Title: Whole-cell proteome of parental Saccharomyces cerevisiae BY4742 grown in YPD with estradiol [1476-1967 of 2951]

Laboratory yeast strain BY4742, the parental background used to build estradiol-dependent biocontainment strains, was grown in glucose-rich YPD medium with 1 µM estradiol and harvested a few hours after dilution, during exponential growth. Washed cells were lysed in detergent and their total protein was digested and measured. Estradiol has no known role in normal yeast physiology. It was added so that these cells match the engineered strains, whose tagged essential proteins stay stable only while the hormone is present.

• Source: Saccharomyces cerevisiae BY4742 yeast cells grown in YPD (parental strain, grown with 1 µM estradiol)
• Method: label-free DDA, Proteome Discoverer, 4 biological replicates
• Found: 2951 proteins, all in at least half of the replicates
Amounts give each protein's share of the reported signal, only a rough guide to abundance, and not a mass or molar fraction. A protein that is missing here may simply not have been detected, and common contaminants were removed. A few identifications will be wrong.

1476. CYM1: 23 ppm
1477. CBC2: 23 ppm
1478. PFD1: 23 ppm
1479. PHO85: 23 ppm
1480. CET1: 23 ppm
1481. MDH2: 23 ppm
1482. YBR137W: 23 ppm
1483. VPS4: 23 ppm
1484. BRE1: 23 ppm
1485. SQT1: 23 ppm
1486. ALG5: 23 ppm
1487. SSM4: 23 ppm
1488. BNA4: 23 ppm
1489. SCP1: 23 ppm
1490. DOA1: 23 ppm
1491. SUB1: 23 ppm
1492. SDH1: 23 ppm
1493. COX4: 23 ppm
1494. YCR090C: 23 ppm
1495. CHS5: 23 ppm
1496. TIF4632: 23 ppm
1497. AGE2: 23 ppm
1498. YNR034W-A: 23 ppm
1499. EAP1: 23 ppm
1500. TRX1: 23 ppm
1501. CDC1: 22 ppm
1502. PBS2: 22 ppm
1503. MXR1: 22 ppm
1504. RRP9: 22 ppm
1505. NAT5: 22 ppm
1506. FCF2: 22 ppm
1507. NUP192: 22 ppm
1508. YMR178W: 22 ppm
1509. YPK1: 22 ppm
1510. RPB9: 22 ppm
1511. ALD2: 22 ppm
1512. RPC37: 22 ppm
1513. DCP2: 22 ppm
1514. SEC72: 22 ppm
1515. TY1A-ML1: 22 ppm
1516. UFD4: 22 ppm
1517. YCR051W: 22 ppm
1518. CMP2: 22 ppm
1519. REP1: 22 ppm
1520. NUP82: 22 ppm
1521. DUG2: 22 ppm
1522. CDC55: 22 ppm
1523. REB1: 22 ppm
1524. HMF1: 22 ppm
1525. CSL4: 22 ppm
1526. ATF2: 21 ppm
1527. YPR063C: 21 ppm
1528. PLP2: 21 ppm
1529. RPB11: 21 ppm
1530. SDS23: 21 ppm
1531. REX2: 21 ppm
1532. OCA1: 21 ppm
1533. UBX4: 21 ppm
1534. FAA3: 21 ppm
1535. LTV1: 21 ppm
1536. ATG27: 21 ppm
1537. MCM2: 21 ppm
1538. INM1: 21 ppm
1539. RPC17: 21 ppm
1540. GSH1: 21 ppm
1541. YBL055C: 21 ppm
1542. DLD2: 21 ppm
1543. SUA7: 21 ppm
1544. APN1: 21 ppm
1545. YLR287C: 21 ppm
1546. NMD5: 21 ppm
1547. BOI2: 21 ppm
1548. NUP84: 21 ppm
1549. MET12: 21 ppm
1550. DOG2: 21 ppm
1551. GOS1: 21 ppm
1552. NOT3: 21 ppm
1553. ARP8: 20 ppm
1554. VPS29: 20 ppm
1555. SHE3: 20 ppm
1556. SWH1: 20 ppm
1557. GIM4: 20 ppm
1558. CGI121: 20 ppm
1559. BPL1: 20 ppm
1560. ADP1: 20 ppm
1561. ALT2: 20 ppm
1562. NRP1: 20 ppm
1563. ARE2: 20 ppm
1564. YER134C: 20 ppm
1565. TGL1: 20 ppm
1566. GPI16: 20 ppm
1567. MOT1: 20 ppm
1568. YHI9: 20 ppm
1569. ENT2: 20 ppm
1570. YIF1: 20 ppm
1571. GET2: 20 ppm
1572. NUP100: 20 ppm
1573. SHR3: 20 ppm
1574. RTS1: 20 ppm
1575. VAN1: 20 ppm
1576. SDH2: 20 ppm
1577. GOR1: 20 ppm
1578. RRP4: 20 ppm
1579. HUB1: 20 ppm
1580. BLM10: 19 ppm
1581. YJR096W: 19 ppm
1582. SNC1: 19 ppm
1583. YLH47: 19 ppm
1584. REP2: 19 ppm
1585. PAN6: 19 ppm
1586. LSM2: 19 ppm
1587. YMR295C: 19 ppm
1588. TGL4: 19 ppm
1589. RIB5: 19 ppm
1590. SUR7: 19 ppm
1591. RPL15B: 19 ppm
1592. UBA2: 19 ppm
1593. GTT1: 19 ppm
1594. SDS24: 19 ppm
1595. APL6: 19 ppm
1596. NUP1: 19 ppm
1597. TRM112: 19 ppm
1598. GGA1: 19 ppm
1599. TAF12: 19 ppm
1600. RRP40: 19 ppm
1601. RPD3: 19 ppm
1602. SKI7: 19 ppm, found in 3 of 4
1603. SAP155: 19 ppm
1604. YMR102C: 19 ppm
1605. PTH2: 19 ppm
1606. NOT5: 19 ppm
1607. SNX3: 19 ppm
1608. RFS1: 19 ppm
1609. ACB1: 19 ppm
1610. COX20: 19 ppm
1611. RPA12: 19 ppm
1612. YNL035C: 19 ppm
1613. OST5: 19 ppm
1614. UBA4: 19 ppm
1615. PAT1: 18 ppm
1616. YET3: 18 ppm
1617. TAF10: 18 ppm
1618. LSO2: 18 ppm
1619. RBK1: 18 ppm
1620. YGL082W: 18 ppm
1621. RRP43: 18 ppm
1622. REH1: 18 ppm
1623. MHP1: 18 ppm
1624. AST1: 18 ppm
1625. YLR118C: 18 ppm
1626. PAM1: 18 ppm
1627. PTK2: 18 ppm
1628. ASF1: 18 ppm
1629. CCR4: 18 ppm
1630. RPC19: 18 ppm
1631. DID2: 18 ppm
1632. MIA40: 18 ppm
1633. SED4: 18 ppm
1634. NAB6: 18 ppm
1635. GSY1: 18 ppm
1636. CDD1: 18 ppm
1637. YAR1: 18 ppm
1638. SMM1: 18 ppm
1639. LEM3: 18 ppm
1640. DTD1: 18 ppm
1641. NUC1: 18 ppm
1642. TED1: 18 ppm
1643. YMR31: 18 ppm
1644. GCN5: 18 ppm
1645. PPZ1: 18 ppm
1646. VTI1: 18 ppm
1647. SEC10: 18 ppm
1648. DUS1: 17 ppm
1649. YJL068C: 17 ppm
1650. RSC58: 17 ppm
1651. YLR225C: 17 ppm
1652. BUD20: 17 ppm
1653. CST26: 17 ppm
1654. SWD2: 17 ppm
1655. YGK1: 17 ppm
1656. TRM44: 17 ppm
1657. TIP41: 17 ppm
1658. TMA64: 17 ppm
1659. ADD66: 17 ppm
1660. COY1: 17 ppm
1661. COG5: 17 ppm
1662. EMC5: 17 ppm
1663. CYR1: 17 ppm
1664. TRM11: 17 ppm
1665. SSP120: 17 ppm
1666. DCD1: 17 ppm
1667. DNF2: 17 ppm
1668. UBC4: 17 ppm
1669. SKG3: 17 ppm
1670. RPP1: 17 ppm
1671. FAT1: 17 ppm
1672. SGV1: 17 ppm
1673. GPA1: 17 ppm
1674. DLD1: 17 ppm
1675. HUL5: 17 ppm
1676. BNI5: 17 ppm
1677. ATX1: 17 ppm
1678. WWM1: 17 ppm
1679. TFA2: 17 ppm
1680. RPN13: 17 ppm
1681. GAL83: 17 ppm
1682. ABZ1: 17 ppm
1683. CBP6: 17 ppm
1684. TOR2: 17 ppm
1685. PIN4: 17 ppm
1686. POM34: 17 ppm
1687. LCB4: 17 ppm
1688. SVP26: 17 ppm
1689. NUP116: 17 ppm
1690. CUE1: 17 ppm
1691. SEC12: 17 ppm
1692. PFF1: 17 ppm
1693. ALG12: 16 ppm
1694. SKI8: 16 ppm
1695. VBA4: 16 ppm
1696. LEO1: 16 ppm
1697. SPC2: 16 ppm
1698. SSO1: 16 ppm
1699. YOR1: 16 ppm
1700. SAM50: 16 ppm
1701. CCW14: 16 ppm
1702. SMY2: 16 ppm
1703. SSL2: 16 ppm
1704. NNR2: 16 ppm
1705. TDA10: 16 ppm
1706. KTR4: 16 ppm
1707. GPT2: 16 ppm
1708. URE2: 16 ppm
1709. TMA16: 16 ppm
1710. KCS1: 16 ppm
1711. PDS5: 16 ppm
1712. YHR112C: 16 ppm
1713. ELO1: 16 ppm
1714. RAS1: 16 ppm
1715. SCH9: 16 ppm
1716. MSI1: 16 ppm
1717. FAP7: 16 ppm
1718. DBP7: 16 ppm
1719. RPO41: 16 ppm
1720. ATP15: 16 ppm
1721. VMA7: 16 ppm
1722. HPA3: 16 ppm
1723. NGL2: 16 ppm
1724. CEG1: 16 ppm
1725. DIP5: 16 ppm
1726. PKC1: 16 ppm
1727. FSH3: 16 ppm
1728. YIM1: 16 ppm
1729. TRM9: 16 ppm
1730. CBK1: 16 ppm
1731. REG1: 16 ppm
1732. AIM6: 16 ppm
1733. SMC4: 16 ppm
1734. YPS1: 16 ppm
1735. RHO5: 15 ppm
1736. YPR127W: 15 ppm
1737. STE4: 15 ppm
1738. RSC2: 15 ppm
1739. PBN1: 15 ppm
1740. TAT1: 15 ppm
1741. GRX7: 15 ppm
1742. GIP3: 15 ppm
1743. RSR1: 15 ppm
1744. PDC5: 15 ppm
1745. CCA1: 15 ppm
1746. AVT1: 15 ppm
1747. YJR142W: 15 ppm
1748. ATP20: 15 ppm
1749. YPL245W: 15 ppm
1750. ATG42: 15 ppm
1751. IRC22: 15 ppm
1752. DBF2: 15 ppm
1753. SGT1: 15 ppm
1754. NUP120: 15 ppm
1755. CIR2: 15 ppm
1756. GIR2: 15 ppm
1757. DPH1: 15 ppm
1758. ATP11: 15 ppm
1759. AIM24: 15 ppm
1760. SEC22: 15 ppm
1761. ATP12: 15 ppm
1762. YJR085C: 15 ppm
1763. BOS1: 14 ppm
1764. AVL9: 14 ppm
1765. NAM9: 14 ppm
1766. AAT1: 14 ppm
1767. SKN7: 14 ppm
1768. CDC42: 14 ppm
1769. TAF6: 14 ppm
1770. HRK1: 14 ppm
1771. ISN1: 14 ppm
1772. EDC3: 14 ppm
1773. YLR126C: 14 ppm
1774. VTS1: 14 ppm
1775. HEL2: 14 ppm
1776. CKB1: 14 ppm
1777. BRO1: 14 ppm
1778. DFR1: 14 ppm
1779. PAM17: 14 ppm
1780. APM3: 14 ppm
1781. JIP5: 14 ppm
1782. RAM2: 14 ppm
1783. SKT5: 14 ppm
1784. PRP46: 14 ppm
1785. VPS24: 14 ppm
1786. YGR117C: 14 ppm
1787. PHO5: 14 ppm
1788. DIG1: 14 ppm
1789. YML079W: 14 ppm
1790. IMD2: 14 ppm
1791. RPC25: 14 ppm
1792. YIR035C: 14 ppm
1793. CTF4: 14 ppm
1794. UTR4: 14 ppm
1795. ARP5: 14 ppm
1796. CCC1: 14 ppm
1797. YRA2: 14 ppm
1798. APL2: 14 ppm
1799. TFB3: 14 ppm
1800. RRP45: 14 ppm
1801. CAB1: 14 ppm
1802. POL3: 14 ppm
1803. NOP8: 14 ppm
1804. EXP1: 14 ppm
1805. CDC8: 14 ppm
1806. TOS1: 14 ppm
1807. PLB1: 13 ppm
1808. WHI2: 13 ppm
1809. APL4: 13 ppm
1810. EAF3: 13 ppm
1811. CDC14: 13 ppm
1812. GDB1: 13 ppm
1813. FIS1: 13 ppm
1814. SOL4: 13 ppm
1815. MRPS8: 13 ppm
1816. SMC1: 13 ppm
1817. YGR111W: 13 ppm
1818. GLE2: 13 ppm
1819. MRPL40: 13 ppm
1820. INO80: 13 ppm
1821. BDF1: 13 ppm
1822. SED5: 13 ppm
1823. EFG1: 13 ppm
1824. MIC19: 13 ppm
1825. HPM1: 13 ppm
1826. CDC9: 13 ppm
1827. BOL2: 13 ppm
1828. YDL144C: 13 ppm
1829. PAL1: 13 ppm
1830. REX4: 13 ppm
1831. SMB1: 13 ppm
1832. ELO3: 13 ppm
1833. HSP31: 13 ppm
1834. PCC1: 13 ppm
1835. ORM2: 13 ppm
1836. SEN1: 13 ppm
1837. BEM1: 13 ppm
1838. POP1: 13 ppm
1839. IML2: 13 ppm
1840. YLR419W: 13 ppm
1841. VTC5: 13 ppm
1842. SMF3: 13 ppm
1843. WHI3: 13 ppm
1844. CDC24: 13 ppm
1845. ECM32: 13 ppm
1846. SEC8: 13 ppm
1847. SIS2: 13 ppm
1848. SNF7: 13 ppm
1849. RRP14: 13 ppm
1850. TSC10: 13 ppm
1851. RSC6: 13 ppm
1852. YBR053C: 13 ppm
1853. YGR017W: 12 ppm
1854. ACP1: 12 ppm
1855. TRM7: 12 ppm
1856. MIX17: 12 ppm
1857. TY1B-PR3: 12 ppm
1858. ACL4: 12 ppm
1859. RNH70: 12 ppm
1860. MRP7: 12 ppm
1861. TAF1: 12 ppm
1862. MRP1: 12 ppm
1863. MYO3: 12 ppm
1864. RSM10: 12 ppm
1865. RPL22B: 12 ppm
1866. THO2: 12 ppm
1867. RGD2: 12 ppm
1868. YKR070W: 12 ppm
1869. PRI1: 12 ppm
1870. OST2: 12 ppm
1871. HAT1: 12 ppm
1872. AKL1: 12 ppm
1873. QCR7: 12 ppm
1874. MRPL8: 12 ppm
1875. TBF1: 12 ppm
1876. DCP1: 12 ppm
1877. PET10: 12 ppm
1878. COX15: 12 ppm
1879. CTS1: 12 ppm
1880. SGN1: 12 ppm
1881. UBP15: 12 ppm
1882. ERP4: 12 ppm
1883. YDR476C: 12 ppm
1884. BUD23: 12 ppm
1885. TRP4: 12 ppm
1886. MVP1: 12 ppm
1887. AMS1: 12 ppm
1888. COX2: 12 ppm
1889. ELF1: 12 ppm
1890. POL2: 12 ppm
1891. CDC36: 12 ppm
1892. ANP1: 12 ppm
1893. DCW1: 11 ppm
1894. DPP1: 11 ppm
1895. NDC1: 11 ppm
1896. DOT6: 11 ppm
1897. TIM10: 11 ppm
1898. RSM23: 11 ppm
1899. MSC6: 11 ppm
1900. SMD2: 11 ppm
1901. BUD22: 11 ppm
1902. SHO1: 11 ppm
1903. LAA1: 11 ppm
1904. ARP4: 11 ppm
1905. EXO70: 11 ppm
1906. KTI12: 11 ppm
1907. SCT1: 11 ppm
1908. YER010C: 11 ppm
1909. SUA5: 11 ppm
1910. YMR090W: 11 ppm
1911. DJP1: 11 ppm
1912. BNA7: 11 ppm
1913. DEG1: 11 ppm
1914. SUM1: 11 ppm
1915. NSG1: 11 ppm
1916. TRM10: 11 ppm
1917. TYR1: 11 ppm
1918. NUS1: 11 ppm
1919. TIM54: 11 ppm
1920. TFC3: 11 ppm
1921. MDE1: 11 ppm
1922. UBX2: 11 ppm
1923. ECT1: 11 ppm
1924. EFM1: 11 ppm
1925. TRS31: 11 ppm
1926. RSA3: 11 ppm
1927. BAP2: 11 ppm
1928. TCD1: 11 ppm
1929. TYW3: 11 ppm
1930. SSA3: 11 ppm
1931. SPT4: 11 ppm
1932. ASM4: 11 ppm
1933. RRP42: 11 ppm
1934. VPS5: 11 ppm
1935. OSH3: 11 ppm
1936. BET1: 11 ppm
1937. PCT1: 11 ppm
1938. SLT2: 11 ppm
1939. SET5: 11 ppm
1940. RIB1: 11 ppm
1941. MRPL33: 11 ppm
1942. SNU114: 11 ppm
1943. NEO1: 11 ppm
1944. MLS1: 10 ppm
1945. TOH1: 10 ppm
1946. CMK2: 10 ppm
1947. CRH1: 10 ppm
1948. MYO4: 10 ppm
1949. NTE1: 10 ppm
1950. CMD1: 10 ppm
1951. SAP190: 10 ppm
1952. CKS1: 10 ppm
1953. ALG7: 10 ppm
1954. MST1: 10 ppm
1955. YLR361C-A: 10 ppm
1956. LOS1: 10 ppm
1957. YBR242W: 10 ppm
1958. TAO3: 10 ppm
1959. KIP3: 10 ppm
1960. HOS3: 10 ppm
1961. RNT1: 10 ppm
1962. YCK1: 10 ppm
1963. IRR1: 10 ppm
1964. TPT1: 10 ppm
1965. YGL159W: 10 ppm
1966. CNB1: 10 ppm
1967. TIP20: 10 ppm